LOC100818678, Uncharacterized protein, Glycine max [I1KP69]

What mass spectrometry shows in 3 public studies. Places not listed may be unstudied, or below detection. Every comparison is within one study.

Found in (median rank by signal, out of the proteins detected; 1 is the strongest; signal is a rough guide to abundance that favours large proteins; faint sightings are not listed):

- alternative protein food: no. 1300 of 4300 (1 study)
- miso (microbial community with Glycine max): no. 780 of 1200 (1 study)
- leaf: no. 3200 of 7200 (1 study)